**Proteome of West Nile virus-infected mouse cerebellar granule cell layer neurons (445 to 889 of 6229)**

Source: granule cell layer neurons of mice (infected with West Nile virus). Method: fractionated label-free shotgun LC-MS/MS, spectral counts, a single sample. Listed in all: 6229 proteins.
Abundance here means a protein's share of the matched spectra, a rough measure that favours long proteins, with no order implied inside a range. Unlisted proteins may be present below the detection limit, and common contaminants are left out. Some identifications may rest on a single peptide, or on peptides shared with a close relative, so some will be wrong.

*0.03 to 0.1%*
Symbol	Protein
Abcf1	ATP-binding cassette sub-family F member 1
Acaca	Acetyl-CoA carboxylase 1
Acot7	Cytosolic acyl coenzyme A thioester hydrolase
Acox1	Peroxisomal acyl-coenzyme A oxidase 1
Actc1/Acta1	Actin, alpha cardiac muscle 1
Actl6b	Actin-like protein 6B
Actr1a	Alpha-centractin
Afdn	Afadin
Ahcy	Adenosylhomocysteinase
Akap12	A-kinase anchor protein 12
Akr1a1	Aldo-keto reductase family 1 member A1
Aldh2	Aldehyde dehydrogenase, mitochondrial
Aldh5a1	Succinate-semialdehyde dehydrogenase, mitochondrial
Aldh6a1	Methylmalonate-semialdehyde/malonate-semialdehyde dehydrogenase [acylating], mitochondrial
Amph	Amphiphysin
Ank3	Ankyrin-3
Ap1b1	AP-1 complex subunit beta-1
Ap2m1	AP-2 complex subunit mu
Api5	Apoptosis inhibitor 5
Appl1	DCC-interacting protein 13-alpha
Arhgdia	Rho GDP-dissociation inhibitor 1
Arhgef7	Rho guanine nucleotide exchange factor 7
Arid1a	AT-rich interactive domain-containing protein 1A
Arpc2	Actin-related protein 2/3 complex subunit 2
Atp1b1	Sodium/potassium-transporting ATPase subunit beta-1
Atp5if1	ATPase inhibitor, mitochondrial
Atp5pb	ATP synthase peripheral stalk subunit b, mitochondrial
Atp6v1h	V-type proton ATPase subunit H
Atxn10	Ataxin-10
Baiap2	BAR/IMD domain-containing adapter protein 2
Bzw1	eIF5-mimic protein 2
C1qbp	Complement component 1 Q subcomponent-binding protein, mitochondrial
Cacna2d1	Voltage-dependent calcium channel subunit alpha-2/delta-1
Cadps	Calcium-dependent secretion activator 1
Capn2	Calpain-2 catalytic subunit
Caprin1	Caprin-1
Capza2	F-actin-capping protein subunit alpha-2
Capzb	F-actin-capping protein subunit beta
Cbx1	Chromobox protein homolog 1
Cbx5	Chromobox protein homolog 5
Ccar1	Cell division cycle and apoptosis regulator protein 1
Cdc42bpb	Serine/threonine-protein kinase MRCK beta
Chd7	Chromodomain-helicase-DNA-binding protein 7
Clasp1	CLIP-associating protein 1
Clic1	Chloride intracellular channel protein 1
Clip1	CAP-Gly domain-containing linker protein 1
Clip2	CAP-Gly domain-containing linker protein 2
Cmpk1	UMP-CMP kinase
Cnn3	Calponin-3
Cnot1	CCR4-NOT transcription complex subunit 1
Cnp	2',3'-cyclic-nucleotide 3'-phosphodiesterase
Cntn2	Contactin-2
Copb1	Coatomer subunit beta
Copb2	Coatomer subunit beta'
Coro1a	Coronin-1A
Cse1l	Exportin-2
Ctbp1	C-terminal-binding protein 1
Cttn	Src substrate cortactin
Cul3	Cullin-3
Cyc1	Cytochrome c1, heme protein, mitochondrial
D1Pas1/Ddx3x/Ddx3y	Putative ATP-dependent RNA helicase Pl10
Dclk2	Serine/threonine-protein kinase DCLK2
Ddx21	Nucleolar RNA helicase 2
Ddx3x	ATP-dependent RNA helicase DDX3X
Ddx46	Probable ATP-dependent RNA helicase DDX46
Dlg2	Disks large homolog 2
Dnaja1	DnaJ homolog subfamily A member 1
Dnajc7	DnaJ homolog subfamily C member 7
Dnmt1	DNA (cytosine-5)-methyltransferase 1
Dnpep	Aspartyl aminopeptidase
Dock7	Dedicator of cytokinesis protein 7
Dync1li1	Cytoplasmic dynein 1 light intermediate chain 1
Dynll1	Dynein light chain 1, cytoplasmic
Dynll2	Dynein light chain 2, cytoplasmic
Echs1	Enoyl-CoA hydratase, mitochondrial
Ecpas	Proteasome adapter and scaffold protein ECM29
Edc4	Enhancer of mRNA-decapping protein 4
Eef1d	Elongation factor 1-delta
Ehd1	EH domain-containing protein 1
Eif2s1	Eukaryotic translation initiation factor 2 subunit 1
Eif3c	Eukaryotic translation initiation factor 3 subunit C
Eif3d	Eukaryotic translation initiation factor 3 subunit D
Eif4a2	Eukaryotic initiation factor 4A-II
Eif4b	Eukaryotic translation initiation factor 4B
Elavl1	ELAV-like protein 1
Epb41l3	Band 4.1-like protein 3
Erp29	Endoplasmic reticulum resident protein 29
Fam98b	Protein FAM98B
Fdps	Farnesyl pyrophosphate synthase
Gnai2	Guanine nucleotide-binding protein G(i) subunit alpha-2
Gnai3	Guanine nucleotide-binding protein G(i) subunit alpha-3
Gpm6a	Neuronal membrane glycoprotein M6-a
Gpsm1	G-protein-signaling modulator 1
Gstm1	Glutathione S-transferase Mu 1
Gtf2i	General transcription factor II-I
H1-0	Histone H1.0
Hdac2	Histone deacetylase 2
Hdlbp	Vigilin
Hip1r	Huntingtin-interacting protein 1-related protein
Hmgb3	High mobility group protein B3
Hnrnpul1	Heterogeneous nuclear ribonucleoprotein U-like protein 1
Hook3	Protein Hook homolog 3
Hspa4l	Heat shock 70 kDa protein 4L
Htatsf1	17S U2 SnRNP complex component HTATSF1
Iars1	Isoleucine--tRNA ligase, cytoplasmic
Idh3g	Isocitrate dehydrogenase [NAD] subunit gamma 1, mitochondrial
Igsf3	Immunoglobulin superfamily member 3
Impdh2	Inosine-5'-monophosphate dehydrogenase 2
Ina	Alpha-internexin
Iqgap1	Ras GTPase-activating-like protein IQGAP1
Itpr1	Inositol 1,4,5-trisphosphate-gated calcium channel ITPR1
Itsn1	Intersectin-1
Kars1	Lysine--tRNA ligase
Khdrbs1	KH domain-containing, RNA-binding, signal transduction-associated protein 1
Kif1a	Kinesin-like protein KIF1A
Kif2a	Kinesin-like protein KIF2A
Klc1	Kinesin light chain 1
L1cam	Neural cell adhesion molecule L1
Ldhb	L-lactate dehydrogenase B chain
Letm1	Mitochondrial proton/calcium exchanger protein
Luc7l2	Putative RNA-binding protein Luc7-like 2
Mapk1	Mitogen-activated protein kinase 1
Mapre1	Microtubule-associated protein RP/EB family member 1
Mars1	Methionine--tRNA ligase, cytoplasmic
Mcm3	DNA replication licensing factor MCM3
Mcm6	DNA replication licensing factor MCM6
Msh6	DNA mismatch repair protein Msh6
Mta1	Metastasis-associated protein MTA1
Mta2	Metastasis-associated protein MTA2
Mthfd1l	Monofunctional C1-tetrahydrofolate synthase, mitochondrial
Mvd	Diphosphomevalonate decarboxylase
Myl6	Myosin light polypeptide 6
Naa15	N-alpha-acetyltransferase 15, NatA auxiliary subunit
Napa	Alpha-soluble NSF attachment protein
Napb	Beta-soluble NSF attachment protein
Nckap1	Nck-associated protein 1
Ndrg3	Protein NDRG3
Ndufa10	NADH dehydrogenase [ubiquinone] 1 alpha subcomplex subunit 10, mitochondrial
Nedd4	E3 ubiquitin-protein ligase NEDD4
Nme1	Nucleoside diphosphate kinase A
Nop56	Nucleolar protein 56
Nsfl1c	NSFL1 cofactor p47
Nsun2	RNA cytosine C(5)-methyltransferase NSUN2
Nup210	Nuclear pore membrane glycoprotein 210
Oat	Ornithine aminotransferase, mitochondrial
Ogt	UDP-N-acetylglucosamine--peptide N-acetylglucosaminyltransferase 110 kDa subunit
Otub1	Ubiquitin thioesterase OTUB1
Pak2	Serine/threonine-protein kinase PAK 2
Park7	Parkinson disease protein 7 homolog
Parp1	Poly [ADP-ribose] polymerase 1
Pbrm1	Protein polybromo-1
Pds5a	Sister chromatid cohesion protein PDS5 homolog A
Pds5b	Sister chromatid cohesion protein PDS5 homolog B
Pebp1	Phosphatidylethanolamine-binding protein 1
Pgd	6-phosphogluconate dehydrogenase, decarboxylating
Pgls	6-phosphogluconolactonase
Pgm1	Phosphoglucomutase-1
Phb2	Prohibitin-2
Plxnb2	Plexin-B2
Polr2b	DNA-directed RNA polymerase II subunit RPB2
Ppa1	Inorganic pyrophosphatase
Ppfia2	Liprin-alpha-2
Ppid	Peptidyl-prolyl cis-trans isomerase D
Ppm1g	Protein phosphatase 1G
Ppp1r7	Protein phosphatase 1 regulatory subunit 7
Ppp1r9b	Neurabin-2
Prdx5	Peroxiredoxin-5, mitochondrial
Prkce	Protein kinase C epsilon type
Prpf4	U4/U6 small nuclear ribonucleoprotein Prp4
Prpf6	Pre-mRNA-processing factor 6
Prrc2c	Protein PRRC2C
Psma2	Proteasome subunit alpha type-2
Psma4	Proteasome subunit alpha type-4
Psma5	Proteasome subunit alpha type-5
Psmb4	Proteasome subunit beta type-4
Psmb6	Proteasome subunit beta type-6
Psmd11	26S proteasome non-ATPase regulatory subunit 11
Psmd3	26S proteasome non-ATPase regulatory subunit 3
Psmd6	26S proteasome non-ATPase regulatory subunit 6
Ptbp1	Polypyrimidine tract-binding protein 1
Ptges3	Prostaglandin E synthase 3
Puf60	Poly(U)-binding-splicing factor PUF60
Purb	Transcriptional regulator protein Pur-beta
Qdpr	Dihydropteridine reductase
Rab2a/Rab2b	Ras-related protein Rab-2A
Rab5c	Ras-related protein Rab-5C
Rab6b	Ras-related protein Rab-6B
Ran	GTP-binding nuclear protein Ran
Rcc2	Protein RCC2
Rhoa	Transforming protein RhoA
Rnmt	mRNA cap guanine-N(7) methyltransferase
Rpl23	Large ribosomal subunit protein uL14
Rpl7	Large ribosomal subunit protein uL30
Rpl7a	Large ribosomal subunit protein eL8
Rplp0	Large ribosomal subunit protein uL10
Rplp2	Large ribosomal subunit protein P2
Rps17	Small ribosomal subunit protein eS17
Rps18	Small ribosomal subunit protein uS13
Rps2	Small ribosomal subunit protein uS5
Rps5	Small ribosomal subunit protein uS7
Rps6	Small ribosomal subunit protein eS6
Sae1	SUMO-activating enzyme subunit 1
Sart1	U4/U6.U5 tri-snRNP-associated protein 1
Sart3	Spliceosome associated factor 3, U4/U6 recycling protein
Scrn1	Secernin-1
Sec23a	Protein transport protein Sec23A
Septin11	Septin-11
Septin3	Neuronal-specific septin-3
Serpinh1	Serpin H1
Set	Protein SET
Sf1	Splicing factor 1
Sf3a3	Splicing factor 3A subunit 3
Skp1	S-phase kinase-associated protein 1
Smarca2	SWI/SNF-related matrix-associated actin-dependent regulator of chromatin subfamily A member 2
Smarca4	SWI/SNF-related matrix-associated actin-dependent regulator of chromatin subfamily A member 4
Sms	Spermine synthase
Snap25	Synaptosomal-associated protein 25
Snrpa1	U2 small nuclear ribonucleoprotein A'
Snrpe	Small nuclear ribonucleoprotein E
Srrm2	Serine/arginine repetitive matrix protein 2
Srsf5	Serine/arginine-rich splicing factor 5
Stoml2	Stomatin-like protein 2, mitochondrial
Strap	Serine-threonine kinase receptor-associated protein
Sub1	Activated RNA polymerase II transcriptional coactivator p15
Sucla2	Succinate--CoA ligase [ADP-forming] subunit beta, mitochondrial
Supt5h	Transcription elongation factor SPT5
Supt6h	Transcription elongation factor SPT6
Synj1	Synaptojanin-1
Syt1	Synaptotagmin-1
Tagln2	Transgelin-2
Tagln3	Transgelin-3
Tcea1	Transcription elongation factor A protein 1
Thop1	Thimet oligopeptidase
Thrap3	Thyroid hormone receptor-associated protein 3
Tln2	Talin-2
Tmod2	Tropomodulin-2
Tpm1	Tropomyosin alpha-1 chain
Tpm4	Tropomyosin alpha-4 chain
Tpp2	Tripeptidyl-peptidase 2
Trap1	Heat shock protein 75 kDa, mitochondrial
Trim3	Tripartite motif-containing protein 3
Txnl1	Thioredoxin-like protein 1
Txnrd1	Thioredoxin reductase 1, cytoplasmic
Ubap2l	Ubiquitin-associated protein 2-like
Ube3a	Ubiquitin-protein ligase E3A
Ubtf	Nucleolar transcription factor 1
Upf1	Regulator of nonsense transcripts 1
Uqcrfs1	Cytochrome b-c1 complex subunit Rieske, mitochondrial
Uso1	General vesicular transport factor p115
Usp14	Ubiquitin carboxyl-terminal hydrolase 14
Usp47	Ubiquitin carboxyl-terminal hydrolase 47
Vat1l	Synaptic vesicle membrane protein VAT-1 homolog-like
Vbp1	Prefoldin subunit 3
Vdac3	Non-selective voltage-gated ion channel VDAC3
Xrn2	5'-3' exoribonuclease 2
Zfr	Zinc finger RNA-binding protein

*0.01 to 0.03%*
Symbol	Protein name
Acaa1a	3-ketoacyl-CoA thiolase A, peroxisomal
Acaa2	3-ketoacyl-CoA thiolase, mitochondrial
Acadl	Long-chain specific acyl-CoA dehydrogenase, mitochondrial
Acadvl	Very long-chain specific acyl-CoA dehydrogenase, mitochondrial
Actr2	Actin-related protein 2
Add2	Beta-adducin
Ak2	Adenylate kinase 2, mitochondrial
Alg2	Alpha-1,3/1,6-mannosyltransferase ALG2
Alyref	THO complex subunit 4
Ankfy1	Rabankyrin-5
Anxa2	Annexin A2
Ap3b2	AP-3 complex subunit beta-2
Apc	Adenomatous polyposis coli protein
Apex1	DNA repair nuclease/redox regulator APEX1
Arcn1	Coatomer subunit delta
Arpc1a	Actin-related protein 2/3 complex subunit 1A
Atp1b3	Sodium/potassium-transporting ATPase subunit beta-3
Atp6v1f	V-type proton ATPase subunit F
Atxn2l	Ataxin-2-like protein
Bclaf1	Bcl-2-associated transcription factor 1
Bin1	Myc box-dependent-interacting protein 1
Casp3	Caspase-3
Ccdc47	PAT complex subunit CCDC47
Cdc37	Hsp90 co-chaperone Cdc37
Cdc42	Cell division control protein 42 homolog
Ckmt1	Creatine kinase U-type, mitochondrial
Cnpy2	Protein canopy homolog 2
Cope	Coatomer subunit epsilon
Copg2	Coatomer subunit gamma-2
Coro1b	Coronin-1B
Cox4i1	Cytochrome c oxidase subunit 4 isoform 1, mitochondrial
Cox5a	Cytochrome c oxidase subunit 5A, mitochondrial
Cpsf6	Cleavage and polyadenylation specificity factor subunit 6
Ctcf	Transcriptional repressor CTCF
Ctnnb1	Catenin beta-1
Ctnnbl1	Beta-catenin-like protein 1
Ctnnd1	Catenin delta-1
Ctnnd2	Catenin delta-2
Ctsd	Cathepsin D
Cul5	Cullin-5
Cyfip2	Cytoplasmic FMR1-interacting protein 2
Dazap1	DAZ-associated protein 1
Dbnl	Drebrin-like protein
Ddost	Dolichyl-diphosphooligosaccharide--protein glycosyltransferase 48 kDa subunit
Ddx42	ATP-dependent RNA helicase DDX42
Ddx6	Probable ATP-dependent RNA helicase DDX6
Dlst	Dihydrolipoyllysine-residue succinyltransferase component of 2-oxoglutarate dehydrogenase complex, mitochondrial
Dnm3	Dynamin-3
Dock11	Dedicator of cytokinesis protein 11
Dync1li2	Cytoplasmic dynein 1 light intermediate chain 2
Eea1	Early endosome antigen 1
Eif2s2	Eukaryotic translation initiation factor 2 subunit 2
Eif2s3x/Eif2s3y	Eukaryotic translation initiation factor 2 subunit 3, X-linked
Eif3i	Eukaryotic translation initiation factor 3 subunit I
Eif3k	Eukaryotic translation initiation factor 3 subunit K
Eif4g2	Eukaryotic translation initiation factor 4 gamma 2
Eif5b	Eukaryotic translation initiation factor 5B
Elavl3	ELAV-like protein 3
Epm2aip1	EPM2A-interacting protein 1
Etfb	Electron transfer flavoprotein subunit beta
Farsb	Phenylalanine--tRNA ligase beta subunit
G3bp1	Ras GTPase-activating protein-binding protein 1
Git1	ARF GTPase-activating protein GIT1
Git2	ARF GTPase-activating protein GIT2
Glod4	Glyoxalase domain-containing protein 4
Glrx3	Glutaredoxin-3
Gnaq	Guanine nucleotide-binding protein G(q) subunit alpha
Gnas	Guanine nucleotide-binding protein G(s) subunit alpha isoforms XLas
Got1	Aspartate aminotransferase, cytoplasmic
Gpd1l	Glycerol-3-phosphate dehydrogenase 1-like protein
Gpd2	Glycerol-3-phosphate dehydrogenase, mitochondrial
Gphn	Gephyrin
Gripap1	GRIP1-associated protein 1
Gspt1	Eukaryotic peptide chain release factor GTP-binding subunit ERF3A
Gstp1/Gstp2	Glutathione S-transferase P 1
Gtf3c1	General transcription factor 3C polypeptide 1
Hadh	Hydroxyacyl-coenzyme A dehydrogenase, mitochondrial
Hdgf	Hepatoma-derived growth factor
Hint1	Adenosine 5'-monophosphoramidase HINT1
Hras/Kras/Nras	GTPase HRas
Hsd17b10	3-hydroxyacyl-CoA dehydrogenase type-2
Hspa2	Heat shock-related 70 kDa protein 2
Hspe1	10 kDa heat shock protein, mitochondrial
Ik	Protein Red
Ipo9	Importin-9
Irf2bpl	Probable E3 ubiquitin-protein ligase IRF2BPL
Ivd	Isovaleryl-CoA dehydrogenase, mitochondrial
Kif21a	Kinesin-like protein KIF21A
Kif21b	Kinesin-like protein KIF21B
Lrrc59	Leucine-rich repeat-containing protein 59
Lta4h	Leukotriene A-4 hydrolase
Madd	MAP kinase-activating death domain protein
Map4k4	Mitogen-activated protein kinase kinase kinase kinase 4
Map6	Microtubule-associated protein 6
Marcksl1	MARCKS-related protein
Mccc2	Methylcrotonoyl-CoA carboxylase beta chain, mitochondrial
Mcm4	DNA replication licensing factor MCM4
Mcm5	DNA replication licensing factor MCM5
Mcm7	DNA replication licensing factor MCM7
Mif	Macrophage migration inhibitory factor
Msh2	DNA mismatch repair protein Msh2
Mtcl3	Microtubule cross-linking factor 3
Mtdh	Protein LYRIC
Myo1b	Unconventional myosin-Ib
Nars1	Asparagine--tRNA ligase, cytoplasmic
Nav1	Neuron navigator 1
Ncoa5	Nuclear receptor coactivator 5
Ndufb10	NADH dehydrogenase [ubiquinone] 1 beta subcomplex subunit 10
Ndufs8	NADH dehydrogenase [ubiquinone] iron-sulfur protein 8, mitochondrial
Nipbl	Nipped-B-like protein
Nln	Neurolysin, mitochondrial
Nme2	Nucleoside diphosphate kinase B
Nomo1	BOS complex subunit NOMO1
Nos1	Nitric oxide synthase 1
Nup98	Nuclear pore complex protein Nup98-Nup96
Ola1	Obg-like ATPase 1
Optn	Optineurin
Pacs1	Phosphofurin acidic cluster sorting protein 1
Pacsin1	Protein kinase C and casein kinase substrate in neurons protein 1
Paics	Bifunctional phosphoribosylaminoimidazole carboxylase/phosphoribosylaminoimidazole succinocarboxamide synthetase
Pak1	Serine/threonine-protein kinase PAK 1
Pclo	Protein piccolo
Pdcd6ip	Programmed cell death 6-interacting protein
Pfn2	Profilin-2
Pitrm1	Presequence protease, mitochondrial
Plaa	Phospholipase A-2-activating protein
Pnn	Pinin
Por	NADPH--cytochrome P450 reductase
Ppfia3	Liprin-alpha-3
Ppp2r2a	Serine/threonine-protein phosphatase 2A 55 kDa regulatory subunit B alpha isoform
Prdx6	Peroxiredoxin-6
Prep	Prolyl endopeptidase
Prkar1a	cAMP-dependent protein kinase type I-alpha regulatory subunit
Prkar2a	cAMP-dependent protein kinase type II-alpha regulatory subunit
Prkcsh	Glucosidase 2 subunit beta
Prmt1	Protein arginine N-methyltransferase 1
Prpf31	U4/U6 small nuclear ribonucleoprotein Prp31
Psma7	Proteasome subunit alpha type-7
Psmb1	Proteasome subunit beta type-1
Psmb5	Proteasome subunit beta type-5
Psmd7	26S proteasome non-ATPase regulatory subunit 7
Rab3a	Ras-related protein Rab-3A
Raly	RNA-binding protein Raly
Rbm39	RNA-binding protein 39
Rbmxl1	RNA binding motif protein, X-linked-like-1
Rnf20	E3 ubiquitin-protein ligase BRE1A
Rnf40	E3 ubiquitin-protein ligase BRE1B
Rnh1	Ribonuclease inhibitor
Rpl10l/Rpl10	Large ribosomal subunit protein uL16-like
Rpl6	Large ribosomal subunit protein eL6
Rplp1	Large ribosomal subunit protein P1
Rpn2	Dolichyl-diphosphooligosaccharide--protein glycosyltransferase subunit 2
Rps11	Small ribosomal subunit protein uS17
Rps15	Small ribosomal subunit protein uS19
Rtn1	Reticulon-1
Sarm1	NAD(+) hydrolase SARM1
Septin5	Septin-5
Slc3a2	Amino acid transporter heavy chain SLC3A2
Smc2	Structural maintenance of chromosomes protein 2
Snrnp40	U5 small nuclear ribonucleoprotein 40 kDa protein
Snrpd2	Small nuclear ribonucleoprotein Sm D2
Srp68	Signal recognition particle subunit SRP68
Srsf4	Serine/arginine-rich splicing factor 4
Ssrp1	FACT complex subunit SSRP1
St13	Hsc70-interacting protein
Stag1	Cohesin subunit SA-1
Strbp	Spermatid perinuclear RNA-binding protein
Sugp2	SURP and G-patch domain-containing protein 2
Tars1	Threonine--tRNA ligase 1, cytoplasmic
Tcerg1	Transcription elongation regulator 1
Tfrc	Transferrin receptor protein 1
Tmed10	Transmembrane emp24 domain-containing protein 10
Tnik	Traf2 and NCK-interacting protein kinase
Tra2b	Transformer-2 protein homolog beta
Trim2	Tripartite motif-containing protein 2
Trip12	E3 ubiquitin-protein ligase TRIP12
Tsnax	Translin-associated protein X
Txn	Thioredoxin
Uba3	NEDD8-activating enzyme E1 catalytic subunit
Ube2o	(E3-independent) E2 ubiquitin-conjugating enzyme UBE2O
Vamp2/Vamp3	Vesicle-associated membrane protein 2
Vapa	Vesicle-associated membrane protein-associated protein A
Vat1	Synaptic vesicle membrane protein VAT-1 homolog
Wars1	Tryptophan--tRNA ligase, cytoplasmic
Xpnpep1	Xaa-Pro aminopeptidase 1
Ylpm1	YLP motif-containing protein 1
Zbtb18	Zinc finger and BTB domain-containing protein 18
Zfpm2	Zinc finger protein ZFPM2
Znf512	Zinc finger protein 512